Sus scrofa MYPN (Myopalladin) [A0A287ATM4]

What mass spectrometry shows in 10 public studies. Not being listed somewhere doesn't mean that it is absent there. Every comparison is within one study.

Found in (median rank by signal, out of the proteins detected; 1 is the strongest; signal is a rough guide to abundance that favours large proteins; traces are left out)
- fermented sausage (Sus scrofa with Lactococcus lactis)	rank 310 of 1900 (1 study)
- skeletal muscle	rank 210 of 780 (1 study)
- left ventricle	rank 540 of 5000 (1 study)
- right ventricle	rank 560 of 5000 (1 study)
- skeletal muscle	rank 390 of 1900 (2 studies, 200 to 580)
- longissimus dorsi muscle	rank 740 of 5100 (1 study)
- left atrium	rank 790 of 5200 (1 study)
- right atrium	rank 880 of 5200 (1 study)
- heart left ventricle	rank 620 of 1300 (1 study)
- vocal fold	rank 920 of 1600 (1 study)
- heart	rank 930 of 1400 (1 study)
- kidney	rank 1700 of 3300 (1 study)
- heart	rank 1400 of 2400 (1 study)

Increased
- 6 months vs 0 months old, large-body Lijiang pigs, in longissimus dorsi muscle of large-body Lijiang pigs: 2.4x (n=3)
- 6 months vs 0 months old, small-body Lijiang pigs, in longissimus dorsi muscle of small-body Lijiang pigs: 1.8x (n=3)

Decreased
- Duchenne muscular dystrophy model (DMD exon 52 deletion) vs wild type, in skeletal muscle (tibialis cranialis) of 3.5-month-old pigs: 1.6x (n=3)